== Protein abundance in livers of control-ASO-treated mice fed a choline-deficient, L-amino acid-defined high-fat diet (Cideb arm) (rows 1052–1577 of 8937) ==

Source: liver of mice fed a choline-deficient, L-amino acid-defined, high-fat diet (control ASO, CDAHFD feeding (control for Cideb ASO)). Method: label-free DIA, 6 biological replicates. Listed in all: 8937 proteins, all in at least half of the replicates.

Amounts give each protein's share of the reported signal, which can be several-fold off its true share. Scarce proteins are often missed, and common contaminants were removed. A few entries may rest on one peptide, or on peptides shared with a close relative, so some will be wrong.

gene_name	share (ppm)
Mix23	100
Msn	100
Abce1	100
Elovl2	100
Dcxr	100
Chchd2	100
Gckr	100
Psap	100
Gsta4	100
Npc2	100
Impa1	100
Nat2	100
Sars1	100
Ndufa6	100
Tmed4	100
Nt5c	100
Timm50	100
Dynll1/Dynll2	100
Vars1	100
Fabp5	100
Kars1	100
Slc10a1	100
Stat1	100
Hsdl2	100
Fcgr2	99
Uso1	99
Psmc1	99
As3mt	99
Slc4a1	99
Atic	99
Rala	99
Psmd1	99
Rbbp9	98
Irgm1	98
Psmd3	98
Samhd1	98
Gphn	98
Slc29a1	98
Arl8a/Arl8b	98
Slc38a3	98
Timm44	98
Nit1	97
Usp5	97
Dglucy	97
Park7	97
Pacsin2	97
Eif5	97
Pls3	97
Nap1l1	97
Dad1	96
Dpp7	96
Cd36	96
Flna	96
Col6a3	96
Gpam	96
Acadsb	96
Dpysl2	95
H1-1	95
Ptma	95
Apoc1	95
Srprb	95
Prodh2	95
Slc22a27	95
Amt	95
Dlat	94
Magohb/Magoh	94
Gnpnat1	94
Sub1	94
Ptrh2	94
Kng1	94
Rdh11	94
Man2a1	93
Ptgr2	93
Tomm70	93
Psmd4	93
Akr1e2	93
Psmd9	93
Ap2a1	93
Adss2	92
Hnrnpl	92
Edf1	92
Arsb	92
Psmb5	92
C5	92
Itih1	92
QNG1	92
Coq8a	92
Eif3c	91
H2-Q9/H2-Q7	91
Psmb3	91
Pigr	91
Farsb	91
Pex14	90
Q8WUR0	90
Ddb1	90
Fggy	90
Ddc	90
Sec24d	90
Cdh2	90
Iars1	90
Vnn1	90
Synj2bp	89
Scarb2	89
Tbca	89
Adh4	88
Caprin1	88
Rars1	88
Apool	88
Lgals3bp	88
Lonp2	88
Clpp	88
Cotl1	88
Shpk	88
Spcs2	88
Asgr2	88
Gsdmd	87
Prep	87
Efhd2	87
Prps1/Prps2	87
Eif3e	87
Ilf2	86
Atad3a	86
Tpm1	86
Glrx3	86
Hrg	86
Blvra	86
Rpl35	86
Cyp2c37	86
Gimap4	86
Rpl32	86
Ube2d1	86
Agpat2	86
Rdh9	85
Ddx21	85
S100a13	85
Eloc	85
Set	85
Vapb	85
Dhx9	85
Hsd3b7	85
Tmed7	84
Lgals9	84
Gldc	84
Rtn4	84
Pdcd6	84
Egfr	84
Gpd2	84
Mtdh	84
Ctnnd1	84
Fetub	84
Ybx1	84
Sptbn1	83
Pld3	83
Acot7	83
Hmgb2	83
Plbd1	83
Psmd6	83
Cpne3	83
Acnat1	82
Abhd11	82
Scpep1	82
Dync1h1	82
Ugt3a1	82
Manba	82
Itgb1	82
Ppm1b/Ppm1a	82
Mien1	82
Lgmn	82
Mbl2	82
Scly	81
Arfgap2	81
Prpf19	81
Plec	81
Hmgcs1	81
Thnsl2	81
Capn2	81
Mars1	81
Slc22a28	81
Lrp1	81
Mpc2	81
Slc37a4	80
Mat2b	80
Rsu1	80
Stbd1	80
Ldah	80
Ndufa11	80
Btd	80
Srp68	80
Capza1	80
Cmas	80
Naglu	80
Ndufa2	79
Lgals3	79
Prg2	79
Snrpg	79
Csnk2b	79
Poldip2	79
Spcs3	79
Gars1	79
Mesd	78
Ahnak	78
Ak4	78
Nop58	78
Ddx5	78
Qars1	78
Slc25a4	78
Asah1	78
Acsf3	78
A1cf	78
Hpgd	77
Srpra	77
Cox5a	77
Lactb	77
Cfh	77
Pdlim1	77
Eif4e	77
Nono	77
Nomo1	77
Nfib	77
Srp72	77
Pgm3	76
Eif3g	76
Sephs2	76
Sri	76
Psmb10	76
Nolc1	75
Map2k2/Map2k1	75
Rnaset2a/Rnaset2b	75
Srp54	75
Tagln	75
Tsn	75
Tor1aip2/Tor1aip1	75
Txnrd2	75
Bzw1	75
Api5	74
Csrp1	74
Elavl1	74
Mcfd2	74
Sec24a	74
Ufl1	73
Ctnnb1	73
Dhrs7	73
Atp6v1a	73
Atad1	73
Slc25a10	73
Alcam	73
Lmnb1	73
Fahd2a	73
Ap1m1	73
Serpina3n	73
Cyp4a10	73
Ergic1	72
Dera	72
Sacm1l	72
Aimp1	72
Psmd12	72
Dhcr7	72
Hspb8	72
Nmt1	72
Gstt3	71
Echdc3	71
FAM120A	71
Acaca	71
Gdi1	71
Atp6v1g1	71
Gss	71
Snrpd1	71
Ndufs6	71
Mtnd4	71
Mcts1	71
C4b	71
Ugt1a5	70
Slc25a45	70
Rnase4	70
Dnm3/Dnm2	70
Ccdc47	70
Serpinh1	70
Stmn1	70
Ube2m	70
Ndufa5	70
Mtap	70
Gpx3	70
Itpa	70
Ipo5	70
Sf3b1	70
Gmps	70
Napa	70
Gck	70
Eif3m	70
Ruvbl1	70
Snx5	69
Tat	69
Nudc	69
Nop56	69
Eif1	69
Faf2	69
Prkar1a	69
Idh3b	69
Creld2	69
Cyp2c40	69
Cfl2	68
Myo1b	68
Abcf1	68
Akr1c18	68
Clint1	68
Gmppb	68
Sec63	68
Gfm1	68
Acot12	68
Eif3l	68
Arl6ip1	67
Eif1ax	67
Gls2	67
Atl3	67
Tfam	67
Gsn	67
Agt	67
Prelp	67
Eif4a3	67
Rmdn1	67
Them4	67
Fam136a	67
Cnpy3	67
Gfus	66
Tmem11	66
Sdhc	66
Atp6v1b2	66
Ighg2a/Ighg	66
Sarnp	66
Lars1	66
Arpc5l	66
Gale	66
Ddx39a	66
Pdhx	66
F2	66
Acad9	66
Rad23a	66
Coa7	66
Adsl	65
Cops7a	65
Acad12	65
Itga1	65
G3bp1	65
Sult1b1	65
Hspa1a/Hspa1b	65
Mydgf	65
Pmpca	65
Stoml2	65
Usp14	65
Abcg2	65
Rexo2	65
Tapbp	65
Igha	65
Arl1	64
Hmox2	64
Elob	64
Tmem109	64
Apoc4	64
Apex1	64
Lmf1	64
Aldh16a1	64
Ipo7	64
Arpc1b	64
Man2b1	64
Clu	64
Fdxr	64
Fahd1	64
Pmpcb	63
Mrc1	63
Tmem135	63
Alg5	63
Urah	63
Oxsm	63
Epb41l3/Epb41/Epb41l1	63
Gusb	63
Eefsec	63
Ndufb6	63
Ostc	63
Snrnp70	63
Lpp	63
Rpl31	63
Tpd52l2	63
Eif5b	63
Snrpd2	63
Rab5b	62
Pcbd2	62
Ppp1ca/Ppp1cb/Ppp1cc	62
Eif2s3x/Eif2s3y	62
Rpl28	62
Ap1g1	62
Upf1	62
Spryd4	62
Pld4	62
Vps4b	62
Pabpc4	62
Hnrnpab	62
Sbds	61
Prkar2a	61
Gmfg	61
Tomm40	61
Urad	61
Cd38	61
Sptbn2	60
Gfer	60
Mia2	60
Hmox1	60
Dcakd	60
Plbd2	60
Snrpa1	60
Ctps2/Ctps1	60
Tm9sf3	60
Serping1	60
Lmnb2	60
Gar1	60
Rpl19	60
Hdac2	60
Pdap1	60
Chpt1	60
Pepd	60
Slc16a1	60
Pura	60
Snap47	60
Sec24c	60
Scrn3	60
Scrn2	60
Npepl1	60
Hnrnpul2	59
Clpx	59
Chmp4b	59
Mvk	59
Nup93	59
Rmdn2	59
Sorbs2	59
Nudt12	59
Cdv3	59
Aspg	59
Ighm	59
Anxa11	59
Aqp1	59
Gpd1l	59
Apoo	59
Opa3	59
Emc1	59
Yars1	59
Des	59
Mapk4/Mapk1/Mapk3/…	59
Col14a1	58
Abcc2	58
Banf1	58
Pon2	58
Mybbp1a	58
Ero1a	58
Pym1	58
Pfkfb1	58
Ctsf	58
Col18a1	58
Kras	58
Otub1	58
Naxd	57
Pcyox1	57
Hsd17b7	57
Vwa5a	57
Dhcr24	57
Rap1b	57
Dcaf11	57
Gnb1	57
Fkbp11	57
Pdlim5	57
Matr3	57
Ufc1	57
Q9CYS6	57
Cmah	57
Ghitm	57
Fads6	56
Strap	56
Igtp	56
F9	56
Ctsl	56
Ppcs	56
Upb1	56
Picalm	56
Pla2g12b	56
Cnn3	56
Iars2	56
Pafah1b2	56
Slc25a21	56
C8a	56
Actr1a	56
Cd68	56
Coq7	56
Orm1	56
Farsa	56
Srsf7	55
Irf3	55
Acss2	55
Alyref	55
Prkacb/Prkaca	55
Lancl1	55
Eif3d	55
Dtx3l	55
Hars2/Hars1	55
Htatip2	55
Bag3	54
Nat8f1	54
Cisd2	54
Psmd5	54
Pdcd5	54
Pfdn2	54
Iqgap1	54
Aimp2	54
Gmppa	54
Aprt	54
Pdcd6ip	54
Ppp2ca/Ppp2cb	54
Taco1	54
Ddrgk1	54
Urod	54
Mt1	54
Dync1i2	54
C8g	54
Dlg1	53
Scfd1	53
Dbnl	53
Emc7	53
Tmpo	53
Ap1s1/Ap1s2	53